Dissolved metabolites captured by PPL solid-phase extraction from Station ALOHA seawater at 15 m (reversed-phase, positive ion mode)

Open-ocean water from 15 m at Station ALOHA in the North Pacific Subtropical Gyre was filtered through 0.2 µm, frozen, then acidified and extracted on a PPL cartridge. This polymeric sorbent is widely used for dissolved organic matter and retains aromatic and less polar compounds best. A targeted panel of known metabolites was measured by reversed-phase liquid chromatography with positive-mode mass spectrometry.

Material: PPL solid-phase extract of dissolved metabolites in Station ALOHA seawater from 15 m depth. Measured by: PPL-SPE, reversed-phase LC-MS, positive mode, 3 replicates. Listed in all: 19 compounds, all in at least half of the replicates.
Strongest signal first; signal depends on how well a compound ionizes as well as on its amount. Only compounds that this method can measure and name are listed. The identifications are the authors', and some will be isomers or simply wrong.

{"rank": 1, "name": "Phenylalanine"}
{"rank": 2, "name": "Tyrosine"}
{"rank": 3, "name": "Vitamin B6"}
{"rank": 4, "name": "Pyridoxamine"}
{"rank": 5, "name": "Tryptophan"}
{"rank": 6, "name": "Sulfurol"}
{"rank": 7, "name": "Nicotinic acid or Nicotinamide"}
{"rank": 8, "name": "CAR 2:0"}
{"rank": 9, "name": "Kynurenine"}
{"rank": 10, "name": "Domoic acid"}
{"rank": 11, "name": "S-Adenosylhomocysteine"}
{"rank": 12, "name": "CAR 3:0"}
{"rank": 13, "name": "Decarboxylated S-adenosylmethionine"}
{"rank": 14, "name": "Glutathione"}
{"rank": 15, "name": "Pantothenic acid"}
{"rank": 16, "name": "Thiamine monophosphate"}
{"rank": 17, "name": "Methylthioadenosine"}
{"rank": 18, "name": "Folic acid"}
{"rank": 19, "name": "Xanthine"}

Phenylalanine and tyrosine carry most of the signal, as expected for a sorbent that favours aromatic molecules. Vitamin B6 forms, tryptophan, niacin, acetylcarnitine and the thiazole sulfurol follow, along with S-adenosylhomocysteine and decarboxylated S-adenosylmethionine, which are intermediates of methylation and polyamine metabolism. Signal intensities differ between compounds for reasons of ionization, so this order does not reflect concentration.